== At3g03330, AT3g03330/T21P5_25, Arabidopsis thaliana ==

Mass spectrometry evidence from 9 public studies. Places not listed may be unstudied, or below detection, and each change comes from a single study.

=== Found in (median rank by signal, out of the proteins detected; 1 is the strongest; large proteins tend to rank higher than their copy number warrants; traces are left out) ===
• seed	no. 1800 of 7800 (1 study)
• dry seed	no. 1200 of 2800 (1 study)
• root	no. 3300 of 7100 (4 studies, 2700 to 3800)
• whole plant	no. 5500 of 8400 (2 studies, 4100 to 6800)

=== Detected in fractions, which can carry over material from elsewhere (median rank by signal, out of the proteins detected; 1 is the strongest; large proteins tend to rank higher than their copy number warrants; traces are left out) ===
• seed, monosomes	no. 920 of 6300 (1 study)
• seed, polysomes	no. 1200 of 6400 (1 study)

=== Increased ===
• Cvi-0 vs Col-0, imbibed seeds, monosomal fraction [seeds of Arabidopsis thaliana accession Cvi-0 vs seeds of Arabidopsis thaliana accession Col-0]: 3.1x (n=3)

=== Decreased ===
• proUBQ10::sfGFP-MfnG (OMY-producing) vs wild type [roots of 14-day-old Arabidopsis thaliana seedlings grown on MS Gelzan plates]: 2.6x (n=3)